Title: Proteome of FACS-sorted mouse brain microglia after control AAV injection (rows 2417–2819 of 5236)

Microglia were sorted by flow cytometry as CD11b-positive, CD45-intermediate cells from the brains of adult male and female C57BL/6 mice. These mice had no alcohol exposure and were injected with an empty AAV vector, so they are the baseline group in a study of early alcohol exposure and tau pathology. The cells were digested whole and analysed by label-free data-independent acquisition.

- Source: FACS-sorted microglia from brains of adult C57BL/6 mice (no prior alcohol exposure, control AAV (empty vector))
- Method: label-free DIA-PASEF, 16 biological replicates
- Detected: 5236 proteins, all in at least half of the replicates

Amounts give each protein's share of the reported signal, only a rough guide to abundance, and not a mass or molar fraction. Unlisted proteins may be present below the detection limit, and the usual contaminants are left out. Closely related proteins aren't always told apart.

gene,accession,protein,abundance (ppm),detected in
Wdr26,Q8C6G8,WD repeat-containing protein 26,56,16/16
Rnaseh2a,Q9CWY8,Ribonuclease H2 subunit A,56,14/16
Borcs8,Q9D6Y4,BLOC-1-related complex subunit 8,56,16/16
Zfa,P23607,,56,16/16
Sacs,Q9JLC8,Sacsin,56,9/16
Edil3,O35474,EGF-like repeat and discoidin I-like domain-containing protein 3,56,16/16
Epn1,Q80VP1,Epsin-1,56,16/16
Ccdc6,D3YZP9,Coiled-coil domain-containing protein 6,56,16/16
Tpm1,P58771,Tropomyosin alpha-1 chain,56,15/16
Fcho2,Q3UQN2,F-BAR domain only protein 2,56,16/16
Dmap1,Q9JI44,DNA methyltransferase 1-associated protein 1,56,16/16
Bnip1,Q6QD59,Vesicle transport protein SEC20,56,16/16
Frg1,P97376,Protein FRG1,56,16/16
Frk,Q922K9,Tyrosine-protein kinase FRK,56,15/16
Thoc5,Q8BKT7,THO complex subunit 5 homolog,56,16/16
Pom121,Q8K3Z9,Nuclear envelope pore membrane protein POM 121,55,16/16
Slu7,Q8BHJ9,Pre-mRNA-splicing factor SLU7,55,16/16
Xab2,Q9DCD2,Pre-mRNA-splicing factor SYF1,55,16/16
Pacsin1,Q61644,Protein kinase C and casein kinase substrate in neurons protein 1,55,16/16
Cfl2,P45591,Cofilin-2,55,16/16
Ncor2,Q9WU42,Nuclear receptor corepressor 2,55,16/16
Edc4,Q3UJB9,Enhancer of mRNA-decapping protein 4,55,16/16
Lgals3bp,Q07797,Galectin-3-binding protein,55,16/16
Mdn1,A2ANY6,Midasin,55,16/16
Gak,Q99KY4,Cyclin-G-associated kinase,55,16/16
Cmc1,Q9CPZ8,COX assembly mitochondrial protein homolog,55,16/16
Stat6,P52633,Signal transducer and transcription activator 6,55,15/16
Fyttd1,Q91Z49,UAP56-interacting factor,55,16/16
Crlf3,Q9Z2L7,Cytokine receptor-like factor 3,55,16/16
Mef2d,Q63943,Myocyte-specific enhancer factor 2D,55,16/16
Kpna1,Q60960,Importin subunit alpha-5,55,16/16
Saal1,Q9D2C2,Protein SAAL1,55,16/16
Gbp3,Q61107,Guanylate-binding protein 3,55,15/16
Tbc1d17,Q8BYH7,TBC1 domain family member 17,55,16/16
Lipo3,Q3UT41,Lipase,55,16/16
Psmf1,Q8BHL8,Proteasome inhibitor PI31 subunit,55,16/16
Ppp2r5c,Q60996,Serine/threonine-protein phosphatase 2A 56 kDa regulatory subunit gamma isoform,55,16/16
Gtf2a1,Q99PM3,Transcription initiation factor IIA subunit 1,55,15/16
Irak4,Q8R4K2,Interleukin-1 receptor-associated kinase 4,55,15/16
Timm44,O35857,Mitochondrial import inner membrane translocase subunit TIM44,55,16/16
Med10,Q9CXU0,Mediator of RNA polymerase II transcription subunit 10,55,16/16
Phrf1,A6H619,PHD and RING finger domain-containing protein 1,54,16/16
Msra,Q9D6Y7,Mitochondrial peptide methionine sulfoxide reductase,54,16/16
Herc4,Q6PAV2,Probable E3 ubiquitin-protein ligase HERC4,54,16/16
Ctnnd1,P30999,Catenin delta-1,54,16/16
Vps72,Q62481,Vacuolar protein sorting-associated protein 72 homolog,54,16/16
Ptpn23,Q6PB44,Tyrosine-protein phosphatase non-receptor type 23,54,16/16
Washc2,Q6PGL7,WASH complex subunit 2,54,16/16
Hscb,Q8K3A0,Iron-sulfur cluster co-chaperone protein HscB,54,16/16
Nt5dc1,Q8C5P5,5'-nucleotidase domain-containing protein 1,54,16/16
Exog,Q8C163,"Nuclease EXOG, mitochondrial",54,16/16
Rad50,P70388,DNA repair protein RAD50,54,16/16
Gclm,O09172,Glutamate--cysteine ligase regulatory subunit,54,16/16
Stx4,P70452,Syntaxin-4,54,16/16
Lgals3,P16110,Galectin-3,54,16/16
Aamp,J3QN89,Angio-associated migratory cell protein,54,16/16
Ccdc50,Q810U5,Coiled-coil domain-containing protein 50,54,16/16
Ppp4c,P97470,Serine/threonine-protein phosphatase 4 catalytic subunit,54,16/16
Snf8,Q9CZ28,Vacuolar-sorting protein SNF8,54,16/16
Cc2d1b,Q8BRN9,Coiled-coil and C2 domain-containing protein 1B,54,16/16
Ankrd13a,Q80UP5,Ankyrin repeat domain-containing protein 13A,54,16/16
Rmdn3,Q3UJU9,Regulator of microtubule dynamics protein 3,54,16/16
Arl2,Q9D0J4,ADP-ribosylation factor-like protein 2,54,16/16
Gmeb1,Q9JL60,Glucocorticoid modulatory element-binding protein 1,54,16/16
Arl6ip4,Q9JM93,ADP-ribosylation factor-like protein 6-interacting protein 4,54,16/16
Septin3,Q9Z1S5,Neuronal-specific septin-3,53,16/16
Sh3bgrl,Q9JJU8,Adapter Sh3bgrl,53,16/16
Eno2,P17183,Gamma-enolase,53,16/16
Iars2,Q8BIJ6,"Isoleucine--tRNA ligase, mitochondrial",53,16/16
Q80X32,Q80X32,UPF0461 protein C5orf24 homolog,53,16/16
Osbpl11,Q8CI95,Oxysterol-binding protein-related protein 11,53,16/16
Tmem230,Q8CIB6,Transmembrane protein 230,53,16/16
Eif3k,Q9DBZ5,Eukaryotic translation initiation factor 3 subunit K,53,16/16
Larp4b,Q6A0A2,La-related protein 4B,53,16/16
Mrto4,Q9D0I8,mRNA turnover protein 4 homolog,53,16/16
Igfbp7,Q61581,Insulin-like growth factor-binding protein 7,53,16/16
Tmem11,Q8BK08,"Transmembrane protein 11, mitochondrial",53,16/16
Aimp1,P31230,Aminoacyl tRNA synthase complex-interacting multifunctional protein 1,53,16/16
Cope,O89079,Coatomer subunit epsilon,53,16/16
Eif5b,Q05D44,Eukaryotic translation initiation factor 5B,53,16/16
Sephs2,P97364,"Selenide, water dikinase 2",53,16/16
Bak1,O08734,Bcl-2 homologous antagonist/killer,53,15/16
Lrrc57,Q9D1G5,Leucine-rich repeat-containing protein 57,53,16/16
Ripk2,P58801,Receptor-interacting serine/threonine-protein kinase 2,53,16/16
Pafah1b2,Q61206,Platelet-activating factor acetylhydrolase IB subunit alpha2,53,16/16
Ctdp1,Q7TSG2,RNA polymerase II subunit A C-terminal domain phosphatase,53,16/16
Dcun1d1,Q9QZ73,DCN1-like protein 1,52,16/16
Mindy2,Q6PDI6,Ubiquitin carboxyl-terminal hydrolase MINDY-2,52,16/16
Ptrhd1,D3Z4S3,Putative peptidyl-tRNA hydrolase PTRHD1,52,16/16
Nop2,Q922K7,28S rRNA (cytosine-C(5))-methyltransferase,52,16/16
Lgmn,O89017,Legumain,52,15/16
Slc2a1,P17809,"Solute carrier family 2, facilitated glucose transporter member 1",52,16/16
Syf2,Q9D198,Pre-mRNA-splicing factor SYF2,52,16/16
Slc9a9,Q8BZ00,Sodium/hydrogen exchanger 9,52,16/16
Mknk1,O08605,MAP kinase-interacting serine/threonine-protein kinase 1,52,16/16
Parn,Q8VDG3,Poly(A)-specific ribonuclease PARN,52,16/16
Rnf2,Q9CQJ4,E3 ubiquitin-protein ligase RING2,52,16/16
Sympk,Q80X82,Symplekin,52,16/16
Gng10,Q9CXP8,Guanine nucleotide-binding protein G(I)/G(S)/G(O) subunit gamma-10,52,16/16
Rtf1,A2AQ19,RNA polymerase-associated protein RTF1 homolog,52,16/16
Hspa1b/Hspa1a,P17879,Heat shock 70 kDa protein 1B,52,16/16
Mtch2,Q791V5,Mitochondrial carrier homolog 2,52,16/16
Tmem63a,Q91YT8,Mechanosensitive cation channel TMEM63A,52,16/16
Usf1,Q61069,Upstream stimulatory factor 1,52,16/16
Ube2v1,Q9CZY3,Ubiquitin-conjugating enzyme E2 variant 1,52,16/16
Nt5c,Q9JM14,"5'(3')-deoxyribonucleotidase, cytosolic type",52,16/16
Haao,Q78JT3,"3-hydroxyanthranilate 3,4-dioxygenase",52,15/16
Taf9,Q8VI33,Transcription initiation factor TFIID subunit 9,52,16/16
Asrgl1,Q8C0M9,Isoaspartyl peptidase/L-asparaginase,52,16/16
Cd84,Q18PI6,SLAM family member 5,52,15/16
Rtf2,Q99K95,Replication termination factor 2,52,16/16
Aldh1l1,Q8R0Y6,Cytosolic 10-formyltetrahydrofolate dehydrogenase,52,16/16
Fnbp4,Q6ZQ03,Formin-binding protein 4,52,16/16
Q922M7,Q922M7,Ashwin,52,16/16
Tubg1,P83887,Tubulin gamma-1 chain,52,16/16
Slc7a8,Q9QXW9,Large neutral amino acids transporter small subunit 2,52,15/16
Slc27a1,Q60714,Long-chain fatty acid transport protein 1,52,16/16
Arid1b,E9Q4N7,AT-rich interactive domain-containing protein 1B,52,16/16
Phax,Q9JJT9,Phosphorylated adapter RNA export protein,52,16/16
Adgre1,Q61549,Adhesion G protein-coupled receptor E1,52,15/16
Cant1,Q8VCF1,Soluble calcium-activated nucleotidase 1,52,16/16
Dnaja3,Q99M87,"DnaJ homolog subfamily A member 3, mitochondrial",52,16/16
Nhlrc2,Q8BZW8,NHL repeat-containing protein 2,52,16/16
Slc25a20,Q9Z2Z6,Mitochondrial carnitine/acylcarnitine carrier protein,52,16/16
Dnajc1,Q61712,DnaJ homolog subfamily C member 1,51,16/16
Trappc2l,Q9JME7,Trafficking protein particle complex subunit 2-like protein,51,16/16
Smpdl3a,P70158,Cyclic GMP-AMP phosphodiesterase SMPDL3A,51,16/16
Vps8,Q0P5W1,Vacuolar protein sorting-associated protein 8 homolog,51,15/16
Pip4k2c,Q91XU3,Phosphatidylinositol 5-phosphate 4-kinase type-2 gamma,51,16/16
Cnot1,Q6ZQ08,CCR4-NOT transcription complex subunit 1,51,16/16
Usp24,B1AY13,Ubiquitin carboxyl-terminal hydrolase 24,51,16/16
Nelfe,P19426,Negative elongation factor E,51,16/16
Slc4a1ap,E9Q585,"Solute carrier family 4 (anion exchanger), member 1, adaptor protein",51,16/16
Ppp6c,Q9CQR6,Serine/threonine-protein phosphatase 6 catalytic subunit,51,16/16
Aim2,Q91VJ1,Interferon-inducible protein AIM2,51,15/16
Taf4,A0A2I3BPN6,TATA-box binding protein associated factor 4,51,16/16
Ndufa9,Q9DC69,"NADH dehydrogenase [ubiquinone] 1 alpha subcomplex subunit 9, mitochondrial",51,16/16
Galnt1,O08912,Polypeptide N-acetylgalactosaminyltransferase 1,51,16/16
Pfdn4,E9Q6U4,Prefoldin subunit 4,51,16/16
Tagln3,Q9R1Q8,Transgelin-3,51,16/16
Tmt1a,Q8C6B0,Methyltransferase like 7A1,51,16/16
Necap1,Q9CR95,Adaptin ear-binding coat-associated protein 1,51,16/16
Echdc1,Q9D9V3,Ethylmalonyl-CoA decarboxylase,51,16/16
Nqo2,Q9JI75,Ribosyldihydronicotinamide dehydrogenase [quinone],51,16/16
Erlin1,Q91X78,Erlin-1,51,16/16
Ciao1,Q99KN2,Probable cytosolic iron-sulfur protein assembly protein CIAO1,51,15/16
Chordc1,Q9D1P4,Cysteine and histidine-rich domain-containing protein 1,51,16/16
Ak4,Q9WUR9,"Adenylate kinase 4, mitochondrial",51,16/16
Rpia,P47968,Ribose-5-phosphate isomerase,51,12/16
Meaf6,Q2VPQ9,Chromatin modification-related protein MEAF6,51,16/16
Mapre2,Q8R001,Microtubule-associated protein RP/EB family member 2,51,16/16
Dap,Q91XC8,Death-associated protein 1,51,16/16
Cetn3,O35648,Centrin-3,51,16/16
Scpep1,Q920A5,Retinoid-inducible serine carboxypeptidase,51,16/16
Paxbp1,P58501,PAX3- and PAX7-binding protein 1,51,16/16
Ube2j1,Q9JJZ4,Ubiquitin-conjugating enzyme E2 J1,50,16/16
Hars2,Q99KK9,"Histidine--tRNA ligase, mitochondrial",50,16/16
Stk3,Q9JI10,Serine/threonine-protein kinase 3,50,16/16
Arid4a,F8VPQ2,AT-rich interactive domain-containing protein 4A,50,16/16
Eloa,Q8CB77,Elongin-A,50,16/16
Rbm27,Q5SFM8,RNA-binding protein 27,50,16/16
Stam,P70297,Signal transducing adapter molecule 1,50,16/16
Rbbp6,P97868,E3 ubiquitin-protein ligase RBBP6,50,16/16
Q8WUR0,Q8WUR0,Protein C19orf12 homolog,50,16/16
Mrps28,Q9CY16,Small ribosomal subunit protein bS1m,50,16/16
Smad4,P97471,Mothers against decapentaplegic homolog 4,50,16/16
Hmg20a,Q9DC33,High mobility group protein 20A,50,16/16
Tor3a,Q9ER38,Torsin-3A,50,16/16
Ddx39a,Q8VDW0,ATP-dependent RNA helicase DDX39A,50,15/16
C1qtnf5,Q8K479,Complement C1q tumor necrosis factor-related protein 5,50,16/16
Larp1,Q6ZQ58,La-related protein 1,50,16/16
Akap9,Q70FJ1,A-kinase anchor protein 9,50,16/16
Adi1,Q99JT9,Acireductone dioxygenase,50,16/16
Wiz,O88286,Protein Wiz,50,16/16
Rbm5,Q91YE7,RNA-binding protein 5,50,16/16
Sugp1,Q8CH02,SURP and G-patch domain-containing protein 1,50,16/16
Atp13a1,Q9EPE9,Endoplasmic reticulum transmembrane helix translocase,50,16/16
Pbrm1,Q8BSQ9,Protein polybromo-1,50,16/16
Zfp384,D3YX49,Zinc finger protein 384,50,16/16
Ogt,Q8CGY8,UDP-N-acetylglucosamine--peptide N-acetylglucosaminyltransferase 110 kDa subunit,50,16/16
Hsph1,Q61699,Heat shock protein 105 kDa,50,16/16
Fn3krp,Q8K274,Ketosamine-3-kinase,50,16/16
Rock2,P70336,Rho-associated protein kinase 2,50,16/16
Senp7,Q8BUH8,Sentrin-specific protease 7,49,16/16
Nek9,Q8K1R7,Serine/threonine-protein kinase Nek9,49,16/16
Otulin,Q3UCV8,Ubiquitin thioesterase otulin,49,16/16
Ero1a,Q8R180,ERO1-like protein alpha,49,16/16
Gtf3c4,Q8BMQ2,General transcription factor 3C polypeptide 4,49,16/16
Mcat,Q8R3F5,"Malonyl-CoA-acyl carrier protein transacylase, mitochondrial",49,16/16
Leo1,Q5XJE5,RNA polymerase-associated protein LEO1,49,16/16
Cbl,P22682,E3 ubiquitin-protein ligase CBL,49,16/16
Mrpl58,Q8R035,Large ribosomal subunit protein mL62,49,16/16
Irf2bp1,Q8R3Y8,Interferon regulatory factor 2-binding protein 1,49,16/16
Nelfcd,Q922L6,Negative elongation factor D,49,16/16
Polr3f,Q921X6,DNA-directed RNA polymerase III subunit RPC6,49,16/16
Snta1,Q61234,Alpha-1-syntrophin,49,16/16
Riox2,Q8CD15,Ribosomal oxygenase 2,49,16/16
Gpr37l1,Q99JG2,G-protein coupled receptor 37-like 1,49,12/16
Flot1,O08917,Flotillin-1,49,16/16
Lman2l,P59481,VIP36-like protein,49,16/16
Polb,Q8K409,DNA polymerase beta,49,16/16
Aamdc,Q8R0P4,Mth938 domain-containing protein,49,16/16
Brd3,Q8K2F0,Bromodomain-containing protein 3,49,16/16
Cntn1,P12960,Contactin-1,49,16/16
Ndufaf4,Q9D1H6,NADH dehydrogenase [ubiquinone] 1 alpha subcomplex assembly factor 4,49,16/16
Cttnbp2nl,Q99LJ0,CTTNBP2 N-terminal-like protein,49,16/16
Lancl1,O89112,Glutathione S-transferase LANCL1,49,16/16
Cnot2,Q8C5L3,CCR4-NOT transcription complex subunit 2,49,16/16
Cep250,Q60952,Centrosome-associated protein CEP250,49,16/16
Stau1,Q9Z108,Double-stranded RNA-binding protein Staufen homolog 1,49,16/16
Mvp,Q9EQK5,Major vault protein,49,16/16
Ncam1,P13595,Neural cell adhesion molecule 1,49,16/16
Junb,P09450,Transcription factor JunB,49,15/16
Creld2,Q9CYA0,Protein disulfide isomerase Creld2,49,15/16
Bud31,Q6PGH1,Protein BUD31 homolog,49,16/16
Mgll,O35678,Monoglyceride lipase,49,16/16
Sirt5,Q8K2C6,"NAD-dependent protein deacylase sirtuin-5, mitochondrial",49,15/16
Ep400,Q8CHI8,E1A-binding protein p400,49,16/16
Tmcc3,Q8R310,Transmembrane and coiled-coil domain protein 3,49,16/16
Glrx5,Q80Y14,"Glutaredoxin-related protein 5, mitochondrial",49,15/16
Fez2,Q6TYB5,Fasciculation and elongation protein zeta-2,49,16/16
Cnot9,Q9JKY0,CCR4-NOT transcription complex subunit 9,49,16/16
Abr,Q5SSL4,Active breakpoint cluster region-related protein,48,16/16
Gadd45gip1,Q9CR59,Large ribosomal subunit protein mL64,48,16/16
Nisch,Q80TM9,Nischarin,48,16/16
Luc7l,Q9CYI4,Putative RNA-binding protein Luc7-like 1,48,16/16
Srp72,F8VQC1,Signal recognition particle subunit SRP72,48,16/16
Agpat3,Q9D517,1-acyl-sn-glycerol-3-phosphate acyltransferase gamma,48,16/16
Wdr12,Q9JJA4,Ribosome biogenesis protein WDR12,48,16/16
Yipf4,Q8C407,Protein YIPF4,48,16/16
Niban1,Q3UW53,Protein Niban 1,48,16/16
Kdm3b,Q6ZPY7,Lysine-specific demethylase 3B,48,16/16
Ndufaf7,Q9CWG8,"Protein arginine methyltransferase NDUFAF7, mitochondrial",48,16/16
Rpl29,P47915,Large ribosomal subunit protein eL29,48,16/16
Armc10,Q9D0L7,Armadillo repeat-containing protein 10,48,16/16
Prpf38a,Q4FK66,Pre-mRNA-splicing factor 38A,48,16/16
Gmeb2,P58929,Glucocorticoid modulatory element-binding protein 2,48,16/16
Usp10,P52479,Ubiquitin carboxyl-terminal hydrolase 10,48,16/16
Otulinl,Q3TVP5,Inactive ubiquitin thioesterase OTULINL,48,15/16
Lztfl1,Q9JHQ5,Leucine zipper transcription factor-like protein 1,48,16/16
Dnajc24,Q91ZF0,DnaJ homolog subfamily C member 24,48,16/16
Psph,Q99LS3,Phosphoserine phosphatase,48,16/16
Lamtor5,Q9D1L9,Ragulator complex protein LAMTOR5,48,16/16
Flnb,Q80X90,Filamin-B,48,16/16
Smarcd1,Q61466,SWI/SNF-related matrix-associated actin-dependent regulator of chromatin subfamily D member 1,48,16/16
Psmd5,Q8BJY1,26S proteasome non-ATPase regulatory subunit 5,48,16/16
Foxk2,Q3UCQ1,Forkhead box protein K2,48,16/16
Dnajc2,P54103,DnaJ homolog subfamily C member 2,48,16/16
Vps37b,Q8R0J7,Vacuolar protein sorting-associated protein 37B,48,16/16
Nme3,Q9WV85,Nucleoside diphosphate kinase 3,48,16/16
Clpx,Q9JHS4,"ATP-dependent clpX-like chaperone, mitochondrial",48,16/16
Calb2,Q08331,Calretinin,48,16/16
Ctso,Q8BM88,Cathepsin O,48,16/16
Tprkb,Q8QZZ7,EKC/KEOPS complex subunit Tprkb,48,16/16
Rnf40,Q3U319,E3 ubiquitin-protein ligase BRE1B,48,16/16
Sfr1,Q8BP27,Swi5-dependent recombination DNA repair protein 1 homolog,48,16/16
Tbc1d13,Q8R3D1,TBC1 domain family member 13,48,16/16
Ssr3,Q9DCF9,Translocon-associated protein subunit gamma,48,16/16
Acsl5,Q8JZR0,Long-chain-fatty-acid--CoA ligase 5,47,16/16
Grk2,Q99MK8,Beta-adrenergic receptor kinase 1,47,16/16
Exoc1,Q8R3S6,Exocyst complex component 1,47,16/16
Rbsn,Q80Y56,Rabenosyn-5,47,16/16
Ppp1r2,Q9DCL8,Protein phosphatase inhibitor 2,47,16/16
H6pd,Q8CFX1,GDH/6PGL endoplasmic bifunctional protein,47,16/16
Commd5,Q8R395,COMM domain-containing protein 5,47,16/16
Rprd2,Q6NXI6,Regulation of nuclear pre-mRNA domain-containing protein 2,47,16/16
Tapbpl,Q8VD31,Tapasin-related protein,47,16/16
Ap3m1,Q9JKC8,AP-3 complex subunit mu-1,47,16/16
Thtpa,Q8JZL3,Thiamine-triphosphatase,47,16/16
Med30,Q9CQI9,Mediator of RNA polymerase II transcription subunit 30,47,16/16
Ide,Q9JHR7,Insulin-degrading enzyme,47,16/16
Ankfy1,Q810B6,Rabankyrin-5,47,16/16
Copz1,P61924,Coatomer subunit zeta-1,47,16/16
Adam17,Q9Z0F8,Disintegrin and metalloproteinase domain-containing protein 17,47,16/16
Smarca4,Q3TKT4,SWI/SNF-related matrix-associated actin-dependent regulator of chromatin subfamily A member 4,47,16/16
Gvin1,Q80SU7,Interferon-induced very large GTPase 1,47,16/16
Nif3l1,Q9EQ80,NIF3-like protein 1,47,16/16
Suz12,Q80U70,Polycomb protein Suz12,47,15/16
Dync1i2,O88487,Cytoplasmic dynein 1 intermediate chain 2,47,16/16
Fkbp9,Q9Z247,Peptidyl-prolyl cis-trans isomerase FKBP9,47,16/16
Pcnt,P48725,Pericentrin,47,16/16
Mtr,A6H5Y3,Methionine synthase,47,16/16
Borcs5,Q9D920,BLOC-1-related complex subunit 5,47,16/16
D8Ertd738e,Q8R1F0,Leydig cell tumor 10 kDa protein homolog,47,16/16
Ppwd1,Q8CEC6,Peptidylprolyl isomerase domain and WD repeat-containing protein 1,47,16/16
Brcc3,P46737,Lys-63-specific deubiquitinase BRCC36,47,16/16
Med22,Q62276,Mediator of RNA polymerase II transcription subunit 22,47,16/16
Man1a1,P45700,"Mannosyl-oligosaccharide 1,2-alpha-mannosidase IA",47,16/16
Dnm1l,Q8K1M6,Dynamin-1-like protein,47,16/16
Snap91,Q61548,Clathrin coat assembly protein AP180,46,16/16
Rabif,Q91X96,Guanine nucleotide exchange factor MSS4,46,16/16
Ccdc127,Q3TC33,Coiled-coil domain-containing protein 127,46,16/16
Zbtb8os,Q505B7,Protein archease,46,16/16
Golga4,Q91VW5,Golgin subfamily A member 4,46,16/16
Ppp6r3,Q922D4,Serine/threonine-protein phosphatase 6 regulatory subunit 3,46,16/16
Ubap1,Q8BH48,Ubiquitin-associated protein 1,46,16/16
Larp4,Q8BWW4,La-related protein 4,46,16/16
Abce1,P61222,ATP-binding cassette sub-family E member 1,46,16/16
Ezr,P26040,Ezrin,46,15/16
Adgrg1,Q8K209,Adhesion G-protein coupled receptor G1,46,16/16
Phf20l1,Q8CCJ9,PHD finger protein 20-like protein 1,46,16/16
Srek1,Q8BZX4,Splicing regulatory glutamine/lysine-rich protein 1,46,16/16
Vsnl1,P62761,Visinin-like protein 1,46,16/16
Bcl2l1,Q64373,Bcl-2-like protein 1,46,15/16
Pik3r1,P26450,Phosphatidylinositol 3-kinase regulatory subunit alpha,46,16/16
Sar1b,Q9CQC9,Small COPII coat GTPase SAR1B,46,15/16
Virma,A2AIV2,Protein virilizer homolog,46,16/16
Eef2k,O08796,Eukaryotic elongation factor 2 kinase,46,16/16
Mcrip1,Q3UGS4,Mapk-regulated corepressor-interacting protein 1,46,16/16
Apobr,Q8VBT6,Apolipoprotein B receptor,46,15/16
Slc35b2,Q91ZN5,Adenosine 3'-phospho 5'-phosphosulfate transporter 1,46,16/16
Odf2,A3KGV1,Outer dense fiber protein 2,46,16/16
Spin1,Q61142,Spindlin-1,46,16/16
Hspbp1,Q99P31,Hsp70-binding protein 1,46,16/16
Arsg,Q3TYD4,Arylsulfatase G,46,16/16
Vac14,Q80WQ2,Protein VAC14 homolog,46,16/16
Trim25,Q61510,E3 ubiquitin/ISG15 ligase TRIM25,46,16/16
Fam114a2,Q8VE88,Protein FAM114A2,46,16/16
Gtf3c2,Q8BL74,General transcription factor 3C polypeptide 2,46,16/16
Lnpep,Q8C129,Leucyl-cystinyl aminopeptidase,46,16/16
Mrpl13,Q9D1P0,Large ribosomal subunit protein uL13m,46,16/16
Tgfb1,P04202,Transforming growth factor beta-1 proprotein,46,15/16
Eefsec,Q9JHW4,Selenocysteine-specific elongation factor,46,16/16
Plcb3,P51432,"1-phosphatidylinositol 4,5-bisphosphate phosphodiesterase beta-3",46,16/16
Fto,Q8BGW1,Alpha-ketoglutarate-dependent dioxygenase FTO,46,16/16
Prrc2a,Q7TSC1,Protein PRRC2A,46,16/16
Cyb5r1,Q9DB73,NADH-cytochrome b5 reductase 1,46,16/16
Asap1,Q9QWY8,"Arf-GAP with SH3 domain, ANK repeat and PH domain-containing protein 1",46,15/16
Chmp2b,Q8BJF9,Charged multivesicular body protein 2b,46,16/16
Dbr1,Q923B1,Lariat debranching enzyme,46,15/16
Man2c1,Q91W89,Alpha-mannosidase 2C1,46,16/16
Txnrd2,Q9JLT4,"Thioredoxin reductase 2, mitochondrial",45,16/16
Rasa4,Q6PFQ7,Ras GTPase-activating protein 4,45,15/16
Spag9,Q58A65,C-Jun-amino-terminal kinase-interacting protein 4,45,16/16
Iars1,Q8BU30,"Isoleucine--tRNA ligase, cytoplasmic",45,16/16
Gosr2,O35166,Golgi SNAP receptor complex member 2,45,16/16
Usp4,P35123,Ubiquitin carboxyl-terminal hydrolase 4,45,16/16
Nt5c2,Q3V1L4,Cytosolic purine 5'-nucleotidase,45,16/16
Maob,Q8BW75,Amine oxidase [flavin-containing] B,45,16/16
F13a1,Q8BH61,Coagulation factor XIII A chain,45,13/16
Trnau1ap,Q80VC6,tRNA selenocysteine 1-associated protein 1,45,15/16
Bloc1s5,Q8R015,Biogenesis of lysosome-related organelles complex 1 subunit 5,45,16/16
Pogz,Q8BZH4,Pogo transposable element with ZNF domain,45,16/16
Polr2i,P60898,DNA-directed RNA polymerase II subunit RPB9,45,16/16
Aldh18a1,Q9Z110,Delta-1-pyrroline-5-carboxylate synthase,45,16/16
Itprid2,Q922B9,Protein ITPRID2,45,16/16
Znf691,Q3TDE8,Zinc finger protein 691,45,15/16
Nab1,Q61122,NGFI-A-binding protein 1,45,16/16
Mecr,Q9DCS3,"Enoyl-[acyl-carrier-protein] reductase, mitochondrial",45,16/16
P33monox,Q9DBN4,Putative monooxygenase p33MONOX,45,16/16
Dtnbp1,Q91WZ8,Dysbindin,45,15/16
Unk,Q8BL48,RING finger protein unkempt homolog,45,16/16
Nacc1,Q7TSZ8,Nucleus accumbens-associated protein 1,45,16/16
Rsrc1,Q9DBU6,Serine/Arginine-related protein 53,45,16/16
Ncbp1,Q3UYV9,Nuclear cap-binding protein subunit 1,45,16/16
Trip12,G5E870,E3 ubiquitin-protein ligase TRIP12,45,16/16
Inpp5f,Q8CDA1,Phosphatidylinositide phosphatase SAC2,45,8/16
Scyl2,Q8CFE4,SCY1-like protein 2,45,13/16
Pctp,P53808,Phosphatidylcholine transfer protein,45,16/16
Tmf1,B9EKI3,TATA element modulatory factor,45,16/16
Hspa13,Q8BM72,Heat shock 70 kDa protein 13,45,16/16
Snx20,Q9D2Y5,Sorting nexin-20,45,15/16
Nrm,Q8VC65,Nurim,45,15/16
Mgmt,P26187,Methylated-DNA--protein-cysteine methyltransferase,45,16/16
Dtd1,Q9DD18,D-aminoacyl-tRNA deacylase 1,45,16/16
Cdc16,Q8R349,Cell division cycle protein 16 homolog,45,16/16
Dda1,Q9D9Z5,DET1- and DDB1-associated protein 1,45,16/16
Stx6,Q9JKK1,Syntaxin-6,45,15/16
Pla2g4a,P47713,Cytosolic phospholipase A2,45,16/16
Prkrip1,Q9CWV6,PRKR-interacting protein 1,45,15/16
P2rx4,Q9JJX6,P2X purinoceptor 4,44,16/16
Mrpl43,Q99N89,Large ribosomal subunit protein mL43,44,16/16
Taf12,Q8VE65,Transcription initiation factor TFIID subunit 12,44,16/16
Rreb1,Q3UH06,Ras-responsive element-binding protein 1,44,15/16
Naa15,Q80UM3,"N-alpha-acetyltransferase 15, NatA auxiliary subunit",44,16/16
Sel1l,Q9Z2G6,Protein sel-1 homolog 1,44,16/16
Ccdc43,Q9CR29,Coiled-coil domain-containing protein 43,44,16/16
Zfyve19,Q9DAZ9,Abscission/NoCut checkpoint regulator,44,16/16
Mtch1,Q791T5,Mitochondrial carrier homolog 1,44,16/16
Stambp,Q9CQ26,STAM-binding protein,44,16/16
Fasn,P19096,Fatty acid synthase,44,16/16
Bckdk,O55028,Branched-chain alpha-ketoacid dehydrogenase kinase,44,16/16
Rbm4b,Q8VE92,RNA-binding protein 4B,44,16/16
Irf9,Q61179,Interferon regulatory factor 9,44,16/16
Acox1,Q9R0H0,Peroxisomal acyl-coenzyme A oxidase 1,44,16/16
Btbd17,Q9DB72,BTB/POZ domain-containing protein 17,44,16/16
Pml,Q60953,Protein PML,44,16/16
Bst2,Q8R2Q8,Bone marrow stromal antigen 2,44,16/16
Emc3,Q99KI3,ER membrane protein complex subunit 3,44,16/16
Adap2,Q8R2V5,Arf-GAP with dual PH domain-containing protein 2,44,16/16
Ptprj,Q64455,Receptor-type tyrosine-protein phosphatase eta,44,16/16
Bdh1,Q80XN0,"D-beta-hydroxybutyrate dehydrogenase, mitochondrial",44,16/16
Gbf1,Q6DFZ1,Golgi-specific brefeldin A-resistance guanine nucleotide exchange factor 1,44,16/16
Mri1,Q9CQT1,Methylthioribose-1-phosphate isomerase,44,16/16
Tbc1d15,Q9CXF4,TBC1 domain family member 15,44,16/16
Plec,Q9QXS1,Plectin,44,16/16
Rabgap1,A2AWA9,Rab GTPase-activating protein 1,44,16/16
Cdk2ap2,Q9CPY4,Cyclin-dependent kinase 2-associated protein 2,44,16/16
Trim33,Q99PP7,E3 ubiquitin-protein ligase TRIM33,44,16/16
Rmdn1,Q9DCV4,Regulator of microtubule dynamics protein 1,44,16/16
Nr2c2,P49117,Nuclear receptor subfamily 2 group C member 2,44,16/16
Kif2a,P28740,Kinesin-like protein KIF2A,44,16/16
Stat5b,P42232,Signal transducer and activator of transcription 5B,44,16/16